## BP1036 (Aldo/keto reductase) in Bordetella pertussis [Q7VZ90]

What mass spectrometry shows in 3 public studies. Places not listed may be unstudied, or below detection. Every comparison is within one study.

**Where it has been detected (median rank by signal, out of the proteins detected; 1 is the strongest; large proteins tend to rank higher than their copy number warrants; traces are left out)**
• cultured cells  #990 of 1900 (2 studies, 680 to 1300)

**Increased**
• Bordetella pertussis Tohama I cultured in Steiner-Scholte medium | iron-depleted vs iron-replete medium, wild type | quantified only in WT iron-depleted (n=4)

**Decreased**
• Bordetella pertussis Tohama I cultured in Steiner-Scholte medium | hfq deletion vs wild type, both in iron-depleted medium | quantified only in WT iron-depleted (n=4)